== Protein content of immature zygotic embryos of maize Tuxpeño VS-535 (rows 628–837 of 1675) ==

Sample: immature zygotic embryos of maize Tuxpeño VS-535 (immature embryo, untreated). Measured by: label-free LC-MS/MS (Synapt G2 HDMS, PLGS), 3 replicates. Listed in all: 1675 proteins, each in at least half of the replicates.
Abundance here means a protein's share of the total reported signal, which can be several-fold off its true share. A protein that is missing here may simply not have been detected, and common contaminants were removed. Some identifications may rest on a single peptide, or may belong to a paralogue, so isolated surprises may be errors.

rank	gene or accession	description	amount (%)	found in
628	RPS3A_1	40S ribosomal protein S3a	0.037	3/3
629	ZEAMMB73_Zm00001d031688	Putative 14-3-3 protein	0.037	3/3
630	B8A1N1	Stress-related protein	0.037	3/3
631	B4FTD2	40S ribosomal protein SA	0.037	3/3
632	LOC100282849	Alanine aminotransferase5	0.037	3/3
633	C5IHE1	Pyruvate_ phosphate dikinase	0.037	3/3
634	B6SHF0	14-3-3-like protein	0.036	3/3
635	B6SYU0	Histone H2A	0.036	3/3
636	LOC100216599	Aconitate hydratase	0.036	3/3
637	ZEAMMB73_Zm00001d006871	40S ribosomal protein SA	0.036	3/3
638	Zm00014a_009241	40S ribosomal protein S3-3	0.036	3/3
639	CCT2_3	T-complex protein 1 subunit beta	0.036	3/3
640	ZEAMMB73_Zm00001d040257	T-complex protein 1 subunit beta	0.036	3/3
641	B6SHK4	14-3-3-like protein	0.036	3/3
642	ZEAMMB73_Zm00001d049409	Aconitate hydratase	0.036	3/3
643	VATB1_1	Vacuolar proton pump subunit B	0.036	3/3
644	LOC100286306	Vacuolar proton pump subunit B	0.036	3/3
645	LOC100282598	Vacuolar proton pump subunit B	0.036	3/3
646	Q9SBE9	Globulin-1	0.036	3/3
647	rf1-C1-g4	T-complex protein 1 subunit beta	0.036	3/3
648	ZEAMMB73_Zm00001d042282	Aldolase-type TIM barrel family protein	0.036	3/3
649	B6T8X5	T-complex protein 1 subunit beta	0.036	3/3
650	PDIL1-1	Protein disulfide-isomerase	0.036	3/3
651	ZEAMMB73_Zm00001d018021	23-bisphosphoglycerate-independent phosphoglycerate mutase 1	0.036	3/3
652	ZEAMMB73_Zm00001d049099	Protein disulfide-isomerase	0.036	3/3
653	RAN2_0	GTP-binding nuclear protein	0.036	3/3
654	A5A5E7	Protein disulfide-isomerase	0.036	3/3
655	B6SIK8	Elongation factor 1-beta	0.035	3/3
656	GSVIVT00034021001_2	40S ribosomal protein SA	0.035	3/3
657	Q9SBE8	Globulin-1	0.035	3/3
658	ZEAMMB73_Zm00001d030216	Triosephosphate isomerase cytosolic	0.035	3/3
659	Os08g0191100_0	Aconitate hydratase	0.035	3/3
660	Zm00014a_012433	40S ribosomal protein SA	0.035	3/3
661	O81253	Globulin-1	0.035	3/3
662	Zm00014a_013661	Enoyl-[acyl-carrier-protein] reductase	0.035	3/3
663	B4FWU5	Uncharacterized protein	0.035	3/3
664	LOC100282717	40S ribosomal protein S3a	0.035	3/3
665	B6TAC5	40S ribosomal protein S3a	0.035	3/3
666	B6T834	40S ribosomal protein S3a	0.035	3/3
667	B6T6X2	40S ribosomal protein SA	0.035	3/3
668	CDC48_1	ATP-dependent DNA helicase	0.035	3/3
669	RPS3A_2	40S ribosomal protein S3a	0.034	3/3
670	B6SHD3	Malate dehydrogenase	0.034	3/3
671	ZEAMMB73_Zm00001d037501	23-bisphosphoglycerate-independent phosphoglycerate mutase 1	0.034	3/3
672	B6UH21	Oleosin 18 kDa	0.034	3/3
673	ZEAMMB73_Zm00001d022134	Elongation factor 1-beta	0.034	3/3
674	HSP70-10_1	Heat shock protein 10_ mitochondrial	0.034	3/3
675	TUBB6_1	Tubulin beta chain	0.034	3/3
676	B6SIJ5	Elongation factor 1-delta 1	0.034	3/3
677	Q9ZPJ5	GTP-binding nuclear protein	0.034	3/3
678	B6TXR8	Phosphoserine aminotransferase	0.034	3/3
679	PSAT1	Phosphoserine aminotransferase	0.033	3/3
680	LPD1_1	Dihydrolipoyl dehydrogenase 1_ chloroplastic	0.033	3/3
681	C5IHC4	Pyruvate_ phosphate dikinase	0.033	3/3
682	LOC100284817	Phosphoserine aminotransferase	0.033	3/3
683	LOC100383599	Dihydrolipoyl dehydrogenase	0.033	3/3
684	Os07g0614500_1	Elongation factor 1-delta 1	0.033	3/3
685	Zm00014a_014384	Fructose-bisphosphate aldolase	0.033	3/3
686	PDI	Protein disulfide-isomerase	0.033	3/3
687	INO1_3	Inositol-3-phosphate synthase	0.033	3/3
688	CSD4	CSD transcription factor	0.033	3/3
689	PMGI_6	2_3-bisphosphoglycerate-independent phosphoglycerate mutase	0.033	3/3
690	ZEAMMB73_Zm00001d014258	Alanine aminotransferase5	0.033	3/3
691	B6SP06	Glycine-rich protein 2b	0.033	3/3
692	O81255	Globulin-1	0.032	3/3
693	RPL7D_0	60S ribosomal protein L7-4	0.032	3/3
694	PPDK2	Pyruvate_ phosphate dikinase 2	0.032	3/3
695	LOC100281870	60S ribosomal protein L7-2	0.032	3/3
696	LOC100277908	Uncharacterized protein	0.032	3/3
697	ZEAMMB73_Zm00001d036961	Vacuolar proton pump subunit B	0.032	3/3
698	LOC100191612	60S ribosomal protein L6	0.032	3/3
699	LOC100282446	Elongation factor 1-gamma 3	0.032	3/3
700	C5IHD4	Pyruvate_ phosphate dikinase	0.032	3/3
701	hsp70-4	Heat shock protein 70 kDa	0.032	3/3
702	ZEAMMB73_Zm00001d006796	NAD(P)-binding Rossmann-fold superfamily protein	0.032	3/3
703	ZEAMMB73_Zm00001d044057	ATP-dependent DNA helicase	0.032	3/3
704	ZEAMMB73_Zm00001d026254	60S ribosomal protein L7-2	0.032	3/3
705	B6TQG2	Stress-related protein	0.032	3/3
706	ZEAMMB73_Zm00001d047224	Putative acetyl-CoA acetyltransferase cytosolic 2	0.032	3/3
707	ACT7_5	Actin-7	0.032	3/3
708	ANT2	ADP_ATP carrier protein 2_ mitochondrial	0.032	3/3
709	B4FNZ9	General stress protein 39	0.032	3/3
710	ZEAMMB73_Zm00001d016166	Phosphoenolpyruvate carboxylase2	0.032	3/3
711	ZEAMMB73_Zm00001d043667	Myosin family protein with Dil domain	0.032	3/3
712	ZEAMMB73_Zm00001d010321	Pyruvate orthophosphate dikinase2	0.032	3/3
713	CYP18-1_3	Peptidyl-prolyl cis-trans isomerase CYP18-1	0.031	3/3
714	LOC100501869	Histone H2A	0.031	2/3
715	LOC100191368	60S ribosomal protein L7-2	0.031	3/3
716	H33_3	Histone H3.3	0.031	3/3
717	B6TBZ8	Alanine aminotransferase 2	0.031	3/3
718	CPN60I	Chaperonin CPN60-1, mitochondrial	0.031	3/3
719	ZEAMMB73_Zm00001d019635	Actin-7	0.031	3/3
720	ZEAMMB73_Zm00001d029087	Sucrose synthase	0.031	3/3
721	B6TM40	40S ribosomal protein S3	0.031	3/3
722	ZEAMMB73_Zm00001d049500	40S ribosomal protein S3-1	0.031	3/3
723	FAD6C	40S ribosomal protein S8	0.031	3/3
724	ZEAMMB73_Zm00001d016605	Actin-7	0.031	3/3
725	PGKH_1	Phosphoglycerate kinase	0.031	3/3
726	ZEAMMB73_Zm00001d051685	ADP_ATP carrier protein 2_ mitochondrial	0.031	3/3
727	Q19R76	Actin	0.031	3/3
728	Zm00014a_004244	Chaperonin CPN60-1_ mitochondrial	0.031	3/3
729	ANT1_1	ADP_ATP carrier protein 1_ mitochondrial	0.03	3/3
730	ZEAMMB73_Zm00001d017857	ADP_ATP carrier protein	0.03	3/3
731	ANT1	ADP,ATP carrier protein 1, mitochondrial	0.03	3/3
732	G6PGH2	6-phosphogluconate dehydrogenase_ decarboxylating	0.03	3/3
733	O81256	Globulin-1	0.03	3/3
734	ZEAMMB73_Zm00001d029091	Sucrose synthase	0.03	3/3
735	LOC103653691	60S ribosomal protein L6	0.03	3/3
736	RPL6_1	60S ribosomal protein L6	0.03	3/3
737	LOC100193695	Ketol-acid reductoisomerase	0.03	3/3
738	C0PAU9	GTP-binding nuclear protein	0.03	3/3
739	ZEAMMB73_Zm00001d010275	Tubulin beta chain	0.03	3/3
740	PDI_0	Protein disulfide-isomerase	0.03	3/3
741	B6UDN1	Fructose-bisphosphate aldolase	0.03	3/3
742	C5IHD0	Pyruvate_ phosphate dikinase	0.03	3/3
743	Os05g0573700_4	Ketol-acid reductoisomerase_ chloroplastic	0.03	3/3
744	ZEAMMB73_Zm00001d009638	Ketol-acid reductoisomerase	0.03	3/3
745	ZEAMMB73_Zm00001d016508	Actin-7	0.03	3/3
746	ZEAMMB73_Zm00001d040084	Fructose-bisphosphate aldolase	0.03	3/3
747	RPS2D_1	40S ribosomal protein S2-4	0.03	3/3
748	RPL6_0	60S ribosomal protein L6	0.03	3/3
749	CYP71C2_1	Indolin-2-one monooxygenase	0.03	3/3
750	ZEAMMB73_Zm00001d009779	Dihydrolipoyl dehydrogenase	0.03	3/3
751	FBA3_3	Fructose-bisphosphate aldolase	0.03	3/3
752	ZEAMMB73_Zm00001d037278	Phosphofructose kinase1	0.03	3/3
753	C0PC62	Ketol-acid reductoisomerase, chloroplastic	0.03	3/3
754	alt	Alanine aminotransferase	0.03	3/3
755	B6TP36	Prohibitin	0.03	3/3
756	ZEAMMB73_Zm00001d037962	Malic enzyme	0.03	3/3
757	PHB3_0	Prohibitin-3_ mitochondrial	0.03	3/3
758	O81254	Globulin-1	0.029	3/3
759	PHB2	Prohibitin	0.029	3/3
760	SUS4_1	Sucrose synthase	0.029	3/3
761	Q94FE8	Globulin 1	0.029	3/3
762	Q93WG6	Globulin 1	0.029	3/3
763	Q94FF7	Globulin 1	0.029	3/3
764	Q94FF2	Globulin 1	0.029	3/3
765	Q94FE9	Globulin 1	0.029	3/3
766	Zm00014a_044478	ATP-citrate synthase beta chain protein 1	0.029	3/3
767	VATA_2	V-type proton ATPase catalytic subunit A	0.029	3/3
768	B6UH55	Vacuolar ATP synthase catalytic subunit A	0.029	3/3
769	LOC542327	Vacuolar proton pump3	0.029	3/3
770	ZEAMMB73_Zm00001d003298	Actin-7	0.029	3/3
771	ALA2_2	Alanine aminotransferase 2	0.029	3/3
772	B6TP58	Histone H3	0.029	3/3
773	LOC100192746	Histone H3	0.029	3/3
774	LOC100502020	Fructose-bisphosphate aldolase	0.029	3/3
775	PMGI_3	2_3-bisphosphoglycerate-independent phosphoglycerate mutase	0.029	3/3
776	ZEAMMB73_Zm00001d036858	23-bisphosphoglycerate-independent phosphoglycerate mutase 1	0.029	3/3
777	ZEAMMB73_Zm00001d008491	Fructose-bisphosphate aldolase	0.029	3/3
778	ZEAMMB73_Zm00001d050921	60S ribosomal protein L6	0.029	3/3
779	LOC100193830	40S ribosomal protein S8	0.029	3/3
780	B6UE86	Fructose-bisphosphate aldolase	0.028	3/3
781	C0PMC5	Ribosomal_L2_C domain-containing protein	0.028	3/3
782	CPN60II	Chaperonin CPN60-2_ mitochondrial	0.028	3/3
783	LOC100191681	60S ribosomal protein L2	0.028	3/3
784	Q94FE7	Globulin 1	0.028	3/3
785	Q94FF8	Globulin 1	0.028	3/3
786	B6TF69	Ketol-acid reductoisomerase	0.028	3/3
787	RPL8_1	60S ribosomal protein L8	0.028	3/3
788	ZEAMMB73_Zm00001d009146	S-adenosylmethionine synthase	0.028	3/3
789	ZEAMMB73_Zm00001d040603	ATP-citrate synthase beta chain protein 2	0.028	3/3
790	LOC100273168	Fatty acid biosynthesis1	0.028	3/3
791	SAMS1_0	S-adenosylmethionine synthase	0.028	3/3
792	LOC100282324	S-adenosylmethionine synthase	0.028	3/3
793	ZEAMMB73_Zm00001d027919	40S ribosomal protein SA	0.028	3/3
794	Os05g0573700_2	Ketol-acid reductoisomerase_ chloroplastic	0.028	3/3
795	A0A1X8FXB2	Uncharacterized protein	0.028	3/3
796	LOC100194360	S-adenosylmethionine synthase	0.028	3/3
797	LOC103627361	60S ribosomal protein L6	0.028	3/3
798	CDC48E_2	Cell division control protein 48 E	0.028	3/3
799	SAMS1_1	S-adenosylmethionine synthase	0.028	3/3
800	ANNAT7	Annexin	0.028	3/3
801	LOC542749	Annexin	0.028	3/3
802	Zm00014a_026173	60S ribosomal protein L7a-2	0.028	3/3
803	B6T681	S-adenosylmethionine synthase	0.028	3/3
804	B6THT6	3-oxoacyl-reductase	0.028	3/3
805	Q94FF6	Globulin 1	0.028	3/3
806	ZEAMMB73_Zm00001d053765	Vacuolar proton pump3	0.028	3/3
807	ZEAMMB73_Zm00001d025201	Fatty acid biosynthesis1	0.028	3/3
808	ZEAMMB73_Zm00001d034593	14-3-3-like protein GF14 nu	0.028	3/3
809	GST1	Glutathione S-transferase 1	0.028	3/3
810	B4FZM3	AAA domain-containing protein	0.028	3/3
811	VATA_1	V-type proton ATPase catalytic subunit A	0.028	3/3
812	At5g47720	Putative acetyl-CoA acetyltransferase_ cytosolic 2	0.028	3/3
813	ZEAMMB73_Zm00001d016118	ATP synthase subunit 1	0.028	3/3
814	P49087	V-type proton ATPase catalytic subunit A	0.028	3/3
815	FGENESH_26	Thiolase	0.027	3/3
816	LOC100280746	60S ribosomal protein L7a	0.027	3/3
817	PFP-ALPHA	Pyrophosphate--fructose 6-phosphate 1-phosphotransferase subunit alpha	0.027	3/3
818	ZEAMMB73_Zm00001d029889	G2484-1 protein	0.027	2/3
819	LOC103637646	G2484-1 protein	0.027	2/3
820	ZEAMMB73_Zm00001d029416	Putative acetyl-CoA acetyltransferase cytosolic 2	0.027	3/3
821	Zm00014a_035405	Acetyl-CoA acetyltransferase_ cytosolic 1	0.027	3/3
822	ATPB_0	ATP synthase subunit beta_ mitochondrial	0.027	3/3
823	ZEAMMB73_Zm00001d051157	Adenosine kinase 2	0.027	3/3
824	Q9XHH0	Acetoacetyl CoA thiolase	0.027	3/3
825	B6TIC4	40S ribosomal protein SA	0.027	3/3
826	C0PPD4	S5 DRBM domain-containing protein	0.027	3/3
827	ZEAMMB73_Zm00001d012675	Glutathione S-transferase 1	0.027	3/3
828	B4FCY0	Elongation factor 1-gamma 2	0.027	3/3
829	B6U1A7	Glutathione S-transferase GSTF2	0.027	3/3
830	ZEAMMB73_Zm00001d033225	Pyruvate dehydrogenase E1 component subunit beta	0.027	3/3
831	Q9ZRH5	Malic enzyme	0.027	3/3
832	LOC542331	Malic enzyme5	0.027	3/3
833	PGMC2_4	Phosphoglucomutase_ cytoplasmic 2	0.027	3/3
834	B6U2B9	Glycine-rich protein 2b	0.027	3/3
835	B4FJS6	Ribosomal_L2_C domain-containing protein	0.027	3/3
836	ZEAMMB73_Zm00001d037961	Malic enzyme	0.027	3/3
837	TUBB2_2	Tubulin beta chain	0.027	3/3